## Mus musculus Clip2 – CAP-Gly domain-containing linker protein 2 [Q9Z0H8]

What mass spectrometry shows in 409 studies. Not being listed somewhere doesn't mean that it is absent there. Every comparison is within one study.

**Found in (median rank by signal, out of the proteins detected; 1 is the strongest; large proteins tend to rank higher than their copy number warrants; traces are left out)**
mast cells — no. 54 of 6600 (1 study)
hippocampal CA pyramidal cell layer — no. 110 of 3800 (1 study)
Hepa 1-6 cells — no. 160 of 7800 (1 study)
peritoneal mast cells — no. 130 of 4700 (1 study)
dentate gyrus granule cell layer — no. 170 of 3700 (1 study)
cortical neurons (Mus musculus with West Nile virus) — no. 320 of 4800 (1 study)
primary neurons — no. 450 of 9200 (1 study)
CLU177 cells — no. 310 of 4100 (1 study)
embryo head — no. 430 of 7400 (1 study)
thalamus — no. 550 of 8800 (1 study)
prefrontal cortex — no. 510 of 5600 (4 studies, 270 to 600)
cultured hippocampal neurons — no. 460 of 4400 (1 study)
ventral tegmental area — no. 420 of 3200 (1 study)
cerebral cortex — no. 520 of 4500 (15 studies, middle half 400 to 980)
spermatocytes — no. 730 of 7000 (1 study)
mixed forebrain culture — no. 660 of 3300 (1 study)
fibroblasts — no. 1000 of 7900 (1 study)
hippocampal neurons — no. 980 of 7300 (2 studies, 860 to 1100)
spinal cord stem cell cultures — no. 830 of 4900 (1 study)
dorsal root ganglion — no. 1100 of 7900 (3 studies, 320 to 2300)
MH22a cells — no. 980 of 6300 (1 study)
cortico-hippocampal neurons — no. 760 of 3800 (1 study)
glomeruli — no. 1200 of 9700 (1 study)
cortical neurons — no. 890 of 4900 (9 studies, middle half 420 to 1100)
ML-1 cells — no. 1100 of 7000 (1 study)
brainstem — no. 930 of 5000 (2 studies, 520 to 1300)
forebrain — no. 920 of 4700 (2 studies, 740 to 1100)
jejunum — no. 1200 of 7600 (2 studies, 700 to 1700)
brain — no. 940 of 4700 (44 studies, middle half 520 to 1300)
cortical cultures (Mus musculus with Human alphaherpesvirus 1) — no. 890 of 4100 (1 study)
sciatic nerve — no. 1100 of 6400 (5 studies, 760 to 2300)
intestine — no. 1200 of 7600 (3 studies, 810 to 2100)
hippocampus — no. 930 of 4200 (42 studies, middle half 690 to 1500)
LLC cells — no. 1100 of 5500 (1 study)
striatum — no. 1100 of 5700 (7 studies, 290 to 1700)
embryonic cerebral cortex — no. 1200 of 6200 (2 studies)
neural progenitor cells — no. 720 of 2400 (1 study)
midbrain — no. 1100 of 5100 (1 study)
bEnd.3 cells — no. 1100 of 5300 (2 studies, 1000 to 1200)
hypothalamus — no. 970 of 3900 (9 studies, middle half 560 to 1300)
frontal cortex — no. 1200 of 5400 (2 studies)
E0771 cells — no. 1200 of 6000 (1 study)
colon epithelial cells — no. 1300 of 6800 (3 studies, 740 to 3200)
cortical cultures — no. 830 of 2700 (2 studies, 710 to 950)
round spermatids — no. 1300 of 7000 (1 study)
ileum — no. 1300 of 6100 (1 study)
pericytes — no. 1200 of 5000 (1 study)
olfactory bulb — no. 1000 of 3600 (3 studies, 950 to 1300)
corpus callosum — no. 1200 of 5100 (2 studies)
cortical astrocytes — no. 1400 of 6500 (1 study)
hippocampal slice culture — no. 720 of 1800 (1 study)
skin fibroblasts — no. 1300 of 5400 (1 study)
MIN6 cells — no. 1600 of 8300 (1 study)
proximal colon — no. 1400 of 5900 (1 study)
mesangial cells — no. 1100 of 3500 (1 study)
neocortex — no. 1400 of 5100 (1 study)
inhibitory forebrain neurons — no. 1200 of 3800 (1 study)
liver sinusoidal endothelial cells — no. 1600 of 6500 (1 study)
lung fibroblasts — no. 1700 of 7100 (1 study)
spermatogonia — no. 1600 of 5900 (2 studies, 630 to 2600)
spinal cord — no. 1200 of 3300 (5 studies, 500 to 1400)
distal colon — no. 1700 of 6000 (1 study)
cortex — no. 1200 of 3400 (4 studies, 750 to 3700)
cortical GFP-negative cells — no. 1500 of 4700 (1 study)
glomerulus — no. 1700 of 6100 (3 studies, 1500 to 2100)
NIH-3T3 cells — no. 1600 of 5300 (6 studies, 120 to 2500)
B16 cells — no. 1700 of 5600 (1 study)
kidney glomerulus — no. 2100 of 8800 (1 study)
podocytes — no. 1700 of 5500 (2 studies, 1600 to 1700)
RAW264.7 cells — no. 1400 of 3800 (2 studies, 1100 to 1700)
medial prefrontal cortex — no. 1100 of 2400 (1 study)
circle of Willis — no. 1400 of 4000 (1 study)
microglia — no. 1800 of 6100 (8 studies, middle half 1400 to 2300)
gonadal white adipocytes — no. 2000 of 7600 (1 study)
cerebellum — no. 1800 of 5700 (8 studies, middle half 1600 to 2000)
liver endothelial cells — no. 1500 of 4100 (1 study)
nucleus accumbens — no. 1500 of 3600 (2 studies, 920 to 2000)
tenocytes — no. 1900 of 6200 (1 study)
B16-F10 cells — no. 2100 of 7400 (1 study)
cultured microglia — no. 2100 of 7000 (1 study)
neural stem cells — no. 1600 of 4000 (3 studies, 740 to 1900)
motor cortex — no. 1100 of 2100 (1 study)
neuroblastoma tumor — no. 2300 of 8200 (2 studies, 2200 to 2500)
MutuDC cells — no. 2100 of 6400 (1 study)
spinal cord neural stem cells — no. 1900 of 5400 (1 study)
NSC-34 cells — no. 2100 of 6300 (1 study)
peritoneal exudate cells — no. 1800 of 4700 (1 study)
dentate gyrus — no. 1700 of 3800 (2 studies, 1400 to 1900)
bone marrow-derived macrophages — no. 2100 of 6200 (8 studies, middle half 1500 to 2800)
astrocytes — no. 2300 of 6800 (2 studies, 1500 to 3100)
neural retina — no. 2300 of 6200 (2 studies, 1800 to 2800)
hepatoma cells — no. 2700 of 8600 (1 study)
lung — no. 2400 of 6300 (14 studies, middle half 1700 to 3100)
cancer-associated fibroblasts — no. 2200 of 5500 (1 study)
immortalized bone marrow-derived macrophages — no. 2100 of 4800 (2 studies, 1000 to 3200)
subcutaneous white adipose tissue — no. 2600 of 7100 (2 studies, 1900 to 3300)
natural killer cells — no. 2100 of 4600 (1 study)
heart — no. 2200 of 4900 (7 studies, 1400 to 3700)
cecum — no. 2100 of 4200 (1 study)
retina — no. 2200 of 4600 (8 studies, middle half 1200 to 3000)
BV-2 cells — no. 2700 of 7100 (2 studies, 290 to 5100)
Purkinje cells — no. 1700 of 2600 (1 study)
lung adenocarcinoma cells — no. 2400 of 5500 (1 study)
brown adipose tissue — no. 2500 of 6000 (5 studies, 2100 to 2900)
tail tendon — no. 1600 of 2300 (1 study)
embryonic fibroblasts — no. 2600 of 6400 (18 studies, middle half 2000 to 3200)
C2C12 cells — no. 2600 of 6100 (2 studies, 2100 to 3100)
large intestine — no. 2800 of 7300 (1 study)
colon — no. 2600 of 6100 (6 studies, 2200 to 3100)
small intestine — no. 2600 of 6000 (2 studies, 1600 to 3600)
lens fiber cells — no. 1600 of 2300 (1 study)
glomerular endothelial cells — no. 2100 of 4000 (1 study)
intestinal crypts — no. 2100 of 3800 (2 studies, 2000 to 2200)
subcutaneous adipose tissue — no. 2700 of 6200 (2 studies, 2200 to 3100)
N9 microglia — no. 2700 of 6300 (1 study)
diaphragm — no. 2700 of 6100 (1 study)
visceral adipose tissue — no. 2800 of 6300 (2 studies, 2500 to 3100)
intestinal epithelial cells — no. 3100 of 7300 (1 study)
lung tumor — no. 2700 of 5500 (1 study)
kidney — no. 2800 of 5900 (16 studies, middle half 2600 to 3400)
cortical thymic epithelial cells — no. 2000 of 2900 (1 study)
NCU10K cells — no. 2300 of 3600 (1 study)
late 2-cell embryo — no. 2800 of 5200 (2 studies, 2600 to 2900)
3T3-L1 adipocytes — no. 2100 of 3000 (1 study)
liver — no. 3100 of 6500 (16 studies, middle half 1900 to 4200)
forearm bone — no. 3100 of 6400 (1 study)
lens — no. 2200 of 3200 (1 study)
cardiac outflow tract — no. 3000 of 6200 (1 study)
somites — no. 3400 of 7500 (1 study)
blood basophils — no. 2400 of 3700 (1 study)
late 1-cell embryo — no. 2800 of 5200 (2 studies, 2700 to 2900)
C2C12 myotubes — no. 2800 of 5300 (2 studies, 840 to 4900)
muscle stem cells — no. 3000 of 5800 (2 studies, 2300 to 3700)
colon (Mus musculus with Citrobacter rodentium) — no. 2700 of 4700 (1 study)
hippocampal graft (Homo sapiens with Mus musculus) — no. 3400 of 7600 (1 study)
skeletal muscle — no. 3200 of 6500 (3 studies, 1900 to 3300)
MII oocytes — no. 2900 of 5200 (2 studies, 2800 to 2900)
kidney tubules — no. 3100 of 6100 (2 studies)
oocytes — no. 2400 of 3700 (3 studies, 2300 to 3900)
forebrain excitatory neurons — no. 2800 of 4700 (1 study)
full-grown oocytes — no. 2700 of 4200 (1 study)
calvarial osteoblasts — no. 2900 of 4800 (1 study)
anterior presomitic mesoderm — no. 3600 of 7500 (1 study)
femur — no. 3300 of 6200 (1 study)
intestinal organoids — no. 3100 of 5300 (2 studies, 2600 to 3500)
stomach — no. 3700 of 7700 (3 studies, 1900 to 3800)
pancreatic islets — no. 3900 of 8400 (3 studies, 2000 to 4100)
spinal cord macrophages — no. 3900 of 8400 (1 study)
CD8+ T cells — no. 3800 of 7700 (2 studies, 3600 to 3900)
Paneth cells — no. 2900 of 4600 (1 study)
thymus — no. 3900 of 8000 (1 study)
IMG microglial cells — no. 4000 of 8100 (1 study)
colon epithelium (Mus musculus with Citrobacter rodentium) — no. 3500 of 6300 (1 study)
gonadal adipose tissue — no. 3600 of 6400 (1 study)
macrophages — no. 3300 of 5500 (2 studies, 3200 to 3400)
Neuro-2a cells — no. 3800 of 7200 (2 studies, 2900 to 4800)
Paneth cells (Mus musculus with Salmonella enterica) — no. 3100 of 4600 (1 study)
T cells — no. 3900 of 7400 (1 study)
posterior presomitic mesoderm — no. 3900 of 7400 (1 study)
Th2 cells — no. 3900 of 7200 (2 studies, 3800 to 4000)
iKras PDAC cells — no. 3400 of 5100 (1 study)
paw skin — no. 4000 of 6900 (2 studies, 3800 to 4200)
thoracic aorta — no. 4400 of 7900 (1 study)
small cell lung cancer cells — no. 3800 of 5700 (1 study)
head — no. 3800 of 5800 (1 study)
blood progenitor cells — no. 4500 of 8300 (1 study)
spleen — no. 4200 of 7000 (6 studies, 1800 to 5800)
bone marrow — no. 4000 of 6200 (1 study)
mIMCD3 cells — no. 3800 of 5500 (1 study)
pelvis — no. 4100 of 6100 (1 study)
ovary — no. 4100 of 5900 (1 study)
brain endothelial cells — no. 4600 of 7200 (1 study)
CD4+ T cells — no. 4700 of 7100 (1 study)
B cells — no. 4800 of 7200 (2 studies, 4500 to 5100)

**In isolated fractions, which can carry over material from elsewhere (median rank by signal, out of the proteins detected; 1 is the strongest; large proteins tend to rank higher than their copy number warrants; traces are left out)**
brain, membranes — no. 380 of 3900 (3 studies, 370 to 890)
cerebral cortex, synaptoneurosomes — no. 540 of 5500 (2 studies, 420 to 670)
brain, synaptoneurosomes — no. 550 of 4300 (1 study)
spinal cord, insoluble fraction — no. 560 of 3800 (1 study)
cortical neuron neurites, neurites — no. 680 of 4500 (1 study)
brain, synaptic vesicles — no. 580 of 3100 (1 study)
cerebral cortex, synaptic fraction — no. 460 of 1700 (1 study)
hippocampus, autophagic vesicles — no. 510 of 1800 (1 study)
hippocampus, FACS-sorted mossy fiber synaptosomes — no. 600 of 2400 (1 study)
hippocampus, synaptosomes — no. 900 of 4800 (5 studies, 450 to 2100)
frontal cortex, synaptosomes — no. 720 of 3000 (1 study)
cerebral cortex, synaptosomes — no. 1200 of 6400 (2 studies, 480 to 1800)
brain, mitochondria — no. 860 of 3100 (1 study)
brain and spinal cord, myelin — no. 1200 of 4400 (1 study)
cortical neuron soma, soma — no. 1400 of 5800 (1 study)
striatum, synaptosomes — no. 1600 of 7800 (1 study)
cerebral cortex, cytosol — no. 1700 of 8200 (1 study)
inferior colliculus, synaptosome-enriched P2 fraction — no. 1300 of 4700 (1 study)
hippocampus, cytosol — no. 1800 of 7800 (1 study)

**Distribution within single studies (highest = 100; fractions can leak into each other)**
mesangial cells 100, podocytes 39, glomerular endothelial cells 31
brain 100, kidney 43, liver 31
cultured microglia 100, microglia 91, BV-2 cells 10
brain 100, kidney 30, liver 22
brain 100, small intestine 64, kidney 41, large intestine 35, down to liver 18
dorsal spinal cord 100, sciatic nerve 44, dorsal root ganglion 43, paw skin 6
fractions of neural stem cells: cytosol 100, whole 64, nucleus 23

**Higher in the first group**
anti-CD40 + IL-4 (40 h) vs naive [B cells purified from lymph nodes of adult C57BL/6 mice]: 2.2-fold (n=3)
anti-IgM + anti-CD40 + IL-4 (40 h) vs naive [B cells purified from lymph nodes of adult C57BL/6 mice]: 2-fold (n=3)
anti-IgM + IL-4 (40 h) vs naive [B cells purified from lymph nodes of adult C57BL/6 mice]: 2.4-fold (n=3)
Dot1l knockout vs wild type [mouse CD8 T cells activated and expanded in culture for 8 days]: 2.2-fold (n=4)
medium from Atg7 knockout adipocytes vs medium from wild type adipocytes, both on high-fat diet [medium conditioned for 24 h by gonadal white adipose tissue adipocytes from high-fat-diet-fed mice]: 1.5-fold (n=4)
high-fat diet-induced obesity vs chow-fed control [inguinal white adipose tissue of adult male C57BL/6J mice]: 1.7-fold (n=5)
differentiated enterocyte-like state (Wnt inhibition with IWP-2) vs crypt-like state (Wnt stimulation with CHIR99021) [mini-gut organoids grown from mouse Lgr5+ intestinal stem cells in Matrigel]: 1.6-fold (n=3)
differentiated (Wnt inhibition, IWP-2) vs crypt-like (Wnt stimulation, CHIR99021) [mini-gut organoids grown in Matrigel from mouse Lgr5+ intestinal stem cells]: 1.6-fold (n=3)
postnatal day 30 vs postnatal day 1, wild type [whole lenses of postnatal day 30 C57BL/6J mice vs whole lenses of postnatal day 1 C57BL/6J mice]: 1.5-fold (n=3)
hepatocyte-specific HyD-LIR-Venus expression (Alb-Cre) vs HyD-LIR flox/flox control without Cre [livers of 5-week-old HyD-LIR flox/flox mice]: 3.6-fold
CCl4 vs olive oil control [liver of male C57BL/6 mice]: 1.4-fold (n=3)
4 weeks vs 1 week of age [liver of C57BL/6J mice]: 30-fold (n=10)
hepatocyte Tsc1 knockout with RagA GTP vs wild type [livers of adult female mice after 24 h fasting]: 1.7-fold (n=4)
liver-specific Lonp1 knockout vs wild type [liver of mice]: 1.8-fold (n=3)
hepatocyte-specific Atg7 knockout vs control [cytoplasmic fraction of livers from 3-month-old C57BL/6 mice]: 3.5-fold
hepatocyte Atg7 knockout with p62 S351A vs control [cytoplasmic fraction of livers from 3-month-old C57BL/6 mice]: 2.5-fold
HCC recurrence vs no recurrence [distant normal liver tissue of mice with hepatocellular carcinoma]: 5-fold (n=7)
E15.5 vs E14 [neocortex lysate of CD-1 mice]: 1.9-fold (n=3)
E17 vs E15.5 [polysome fraction from neocortex of CD-1 mice]: 1.8-fold (n=3)
HDAC1 knockout vs wild type, under classical Th2 polarisation [in vitro polarised CD4+ T cells from spleen and lymph nodes of mice]: 1.9-fold (n=4)

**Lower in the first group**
activated vs naive [primary B cells from mouse lymph nodes]: 2-fold (n=3)
TLR9 ligand added vs none, in wild-type B cells stimulated with anti-IgM and anti-CD40 [splenic CD23+ B cells from mice, purified and stimulated in vitro]: 1.3-fold (n=4)
TLR9 ligand added vs none, in Rock1 knockout B cells stimulated with anti-IgM and anti-CD40 [splenic CD23+ B cells from mice, purified and stimulated in vitro]: 1.4-fold (n=4)
4 weeks vs 1 week of age [brain of C57BL/6J mice]: 1.5-fold (n=9)
CD3/CD28 activation for 48 h vs non-stimulated, empty vector [primary CD4+ T cells from mice transduced with an empty vector]: quantified only in Control unstimulated (n=4)
wild-type C. rodentium-attached cells (6 dpi) vs uninfected [EpCAM+ colonic epithelial cells sorted from distal colon of C57BL/6 mice]: 1.4-fold (n=3)
CRM12 C. rodentium-attached cells (6 dpi) vs uninfected [EpCAM+ colonic epithelial cells sorted from distal colon of C57BL/6 mice]: 1.5-fold (n=3)
CYLD-deficient vs wild-type, day 4 of reprogramming [mouse embryonic fibroblasts and early iPSC colonies during reprogramming with Yamanaka factors]: 1.7-fold (n=3)
day 3 vs day 0 of reprogramming, wild-type [mouse embryonic fibroblasts and early iPSC colonies during reprogramming with Yamanaka factors]: 1.9-fold (n=3)
day 3 vs day 0 of reprogramming, CYLD-deficient [mouse embryonic fibroblasts and early iPSC colonies during reprogramming with Yamanaka factors]: 1.7-fold (n=3)
Clpp knockout vs control, both with non-targeting siRNA [immortalized mouse embryonic fibroblasts]: quantified only in control (n=3)
Clpp knockout plus Lonp1 knockdown vs control [immortalized mouse embryonic fibroblasts]: quantified only in control (n=3)
p62 T352A knock-in vs p62 wild type, both with hepatocyte Atg7 knockout [cytoplasmic fraction of livers from 3-month-old C57BL/6 mice]: 2.3-fold
4F mini-oocytes (day 21) vs in vivo fully grown oocytes [oocyte-like cells (mini-oocytes) induced in culture from mouse embryonic stem cells vs fully grown oocytes collected from ovaries of mice]: 4.7-fold (n=3)
24 h 2D culture of primary hepatocytes vs whole liver [primary hepatocytes isolated from liver of adult male C57BL/6NTac mice and 2D-cultured vs liver of adult male C57BL/6NTac mice]: quantified only in Liver (n=8)
glutamatergic neuron-specific Fbxo7 knockout vs wild type [synaptic membrane fraction from striatum of mice]: 3.3-fold (n=3)

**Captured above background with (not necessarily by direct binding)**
PKA phospho-substrate antibody pull-down vs IgG control [anti-PKA phospho-substrate (RRXS/T) pull-downs from wild-type mouse brain]: 46-fold (n=4)
TH-Cre;Rosa26-TurboID biotinylated-protein pull-down vs wild-type without TurboID [streptavidin pull-downs from brainstem of adult mice]: 3.8-fold (n=3)
Myc-BirA*-TRIM9 deltaRING pull-down vs Myc-BirA* alone [streptavidin pull-downs of biotinylated proteins from cultured mouse embryonic cortical neurons]: 5.7-fold (n=2)
Myc-BirA*-TRIM67 deltaRING pull-down vs Myc-BirA* alone [streptavidin pull-downs of biotinylated proteins from cultured mouse embryonic cortical neurons]: 9.2-fold (n=2)

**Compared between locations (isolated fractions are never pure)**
MoVes vs large EVs [extracellular vesicles from mouse 4T1 breast cancer cells]: 4.2-fold lower (n=3)
brain capillary fraction vs whole brain lysate [Mus musculus]: 2.3-fold lower (n=4)
isolated brain endothelial cells vs full brain tissue [Mus musculus]: 8.2-fold lower (n=4)
cerebellum vs frontal cortex [Mus musculus]: 1.6-fold lower (n=8)
GFP-positive interneurons vs GFP-negative cells, both sham [Mus musculus]: 4.6-fold higher (n=6)
distal vs proximal colon epithelium [Mus musculus]: 3.2-fold lower (n=4)
dorsal spinal cord vs dorsal root ganglia [Mus musculus]: 2.3-fold higher (n=6)
kidney vs brain [Mus musculus]: 2.4-fold lower (n=2)
kidney vs brain [Mus musculus]: 3.4-fold lower (n=2)
kidney vs liver, ZT4 [Mus musculus nuclear extract]: 2-fold higher (n=3)
kidney vs liver, ZT7 [Mus musculus nuclear extract]: 4.7-fold higher (n=3)
liver vs brain [Mus musculus]: 3.2-fold lower (n=2)
liver vs brain [Mus musculus]: 4.5-fold lower (n=2)
lung vs liver, ZT7 [Mus musculus nuclear extract]: 3.5-fold higher (n=3)
mesangial cells vs endothelial cells [Mus musculus]: 3.3-fold higher (n=5)
nucleus vs whole cell input [mouse neural stem cells]: 2.7-fold lower (n=4)
nucleus vs cytosol [mouse neural stem cells]: 4.3-fold lower (n=4)
sorted mast cells vs total peritoneal exudate cells [Mus musculus]: 10-fold higher (n=6)
pDC vs cDC1 [Mus musculus]: 3.2-fold lower (n=4)

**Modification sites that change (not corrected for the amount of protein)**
S18 phosphorylation (Q9Z0H8): 32 °C vs 37 °C, both in 350 mOsm/l medium [quiescent primary lung fibroblasts from mice, grown to confluence in culture]: 1.5-fold higher (n=2)
S203 phosphorylation (Q9Z0H8): chronic insulin vs untreated, both insulin-stimulated [mouse 3T3-L1 adipocytes differentiated in culture]: 14-fold higher (n=4)
S203 phosphorylation (Q9Z0H8): day 3 vs day 1 after plating, Erk1 R84S [mouse NIH3T3 cell clones stably expressing human Erk1]: 4.4-fold higher (n=3)
S208 phosphorylation (Q9Z0H8): day 3 vs day 1 after plating, Erk1 R84H [mouse NIH3T3 cell clones stably expressing human Erk1]: 1.6-fold lower (n=3)
S208 phosphorylation (Q9Z0H8): Fgfr2 lacking exon 18 overexpression vs GFP [mouse NMuMG mammary epithelial cells stably expressing the indicated construct]: 1.6-fold higher (n=4)
S295 phosphorylation (Q9Z0H8): chronic insulin vs untreated, both insulin-stimulated [mouse 3T3-L1 adipocytes differentiated in culture]: 1.5-fold higher (n=4)
S295 phosphorylation (Q9Z0H8): dexamethasone vs untreated, both insulin-stimulated [mouse 3T3-L1 adipocytes differentiated in culture]: 1.7-fold lower (n=4)
S295 phosphorylation (Q9Z0H8): TNF vs untreated, both insulin-stimulated [mouse 3T3-L1 adipocytes differentiated in culture]: 2.6-fold higher (n=4)
S295 phosphorylation (Q9Z0H8): dexamethasone vs untreated, both unstimulated [mouse 3T3-L1 adipocytes differentiated in culture]: 2-fold lower (n=4)
S295 phosphorylation (Q9Z0H8): TNF vs untreated, both unstimulated [mouse 3T3-L1 adipocytes differentiated in culture]: 2.4-fold higher (n=4)
S295 phosphorylation (Q9Z0H8): high KCl (56 mM, 5 min) vs low KCl (5.6 mM, 5 min) [cultured hippocampal neurons from mouse embryos (DIV21)]: 1.4-fold lower (n=4)
S353 phosphorylation (Q9Z0H8): insulin (100 nM, 10 min) vs no insulin, in control cells [mouse 3T3-L1 adipocytes differentiated in culture]: 2.5-fold lower (n=6)
S353 phosphorylation (Q9Z0H8): insulin (100 nM, 10 min) vs no insulin, in dexamethasone-treated cells [mouse 3T3-L1 adipocytes differentiated in culture]: 2-fold lower (n=4)
S353 phosphorylation (Q9Z0H8): insulin (100 nM, 10 min) vs no insulin, in MPQ-treated cells [mouse 3T3-L1 adipocytes differentiated in culture]: 2.5-fold lower (n=4)
S353 phosphorylation (Q9Z0H8): dexamethasone vs untreated, both insulin-stimulated [mouse 3T3-L1 adipocytes differentiated in culture]: 3-fold higher (n=4); this study has 3 more such comparisons
S353 phosphorylation (Q9Z0H8): norepinephrine (30 min) vs untreated [isolated pancreatic islets of mice]: 1.5-fold lower (n=3)
S39 phosphorylation (Q9Z0H8): pilocarpine-induced status epilepticus vs mock treatment, both 4 h after, diazepam given to both [hippocampus of adult male C57BL/6N mice]: 1.4-fold lower (n=4)
S43 phosphorylation (Q9Z0H8): day 3 vs day 1 after plating, wild-type Erk1 [mouse NIH3T3 cell clones stably expressing human Erk1]: 2.6-fold lower (n=3)
S50 phosphorylation (Q9Z0H8): high KCl (56 mM, 5 min) vs low KCl (5.6 mM, 5 min) [cultured hippocampal neurons from mouse embryos (DIV21)]: 2.3-fold higher (n=4)
S50 phosphorylation (Q9Z0H8): pilocarpine-induced status epilepticus vs mock treatment, both 4 h after, diazepam given to both [hippocampus of adult male C57BL/6N mice]: 1.3-fold lower (n=4)
S53 phosphorylation (Q9Z0H8): high KCl (56 mM, 5 min) vs low KCl (5.6 mM, 5 min) [cultured hippocampal neurons from mouse embryos (DIV21)]: 2.8-fold higher (n=4)
S53 phosphorylation (Q9Z0H8): pilocarpine-induced status epilepticus vs mock treatment, both 4 h after, diazepam given to both [hippocampus of adult male C57BL/6N mice]: 1.3-fold lower (n=4)
S909 phosphorylation (Q9Z0H8): pilocarpine-induced status epilepticus vs mock treatment, both 4 h after, diazepam given to both [hippocampus of adult male C57BL/6N mice]: 1.4-fold higher (n=4)
S924 phosphorylation (Q9Z0H8): quizartinib (24 h) vs untreated [mouse Ba/F3 cells expressing FLT3-ITD with the insertion in the juxtamembrane domain]: 1.8-fold higher (n=4)
S924 phosphorylation (Q9Z0H8): Fgfr2 lacking exon 18 overexpression vs GFP [mouse NMuMG mammary epithelial cells stably expressing the indicated construct]: 1.5-fold higher (n=4)
S974 phosphorylation (Q9Z0H8): 450 mOsm/l medium vs 350 mOsm/l control, both at 37 °C [quiescent primary lung fibroblasts from mice, grown to confluence in culture]: 2.2-fold higher (n=2)
S974 phosphorylation (Q9Z0H8): norepinephrine (30 min) vs untreated [isolated pancreatic islets of mice]: 1.6-fold lower (n=3)
T178 phosphorylation (Q9Z0H8): insulin (100 nM, 10 min) vs no insulin, in control cells [mouse 3T3-L1 adipocytes differentiated in culture]: 1.8-fold lower (n=6)
T178 phosphorylation (Q9Z0H8): chronic insulin vs untreated, both insulin-stimulated [mouse 3T3-L1 adipocytes differentiated in culture]: 2.2-fold higher (n=4)
T178 phosphorylation (Q9Z0H8): TNF vs untreated, both insulin-stimulated [mouse 3T3-L1 adipocytes differentiated in culture]: 2-fold higher (n=4)
T178 phosphorylation (Q9Z0H8): TrkC D240A;D242A knock-in vs wild type [cortex of 4-6 week-old mice]: 1.6-fold lower (n=4)
T178 phosphorylation (Q9Z0H8): Fgfr2 lacking exon 18 overexpression vs GFP [mouse NMuMG mammary epithelial cells stably expressing the indicated construct]: 1.5-fold higher (n=4)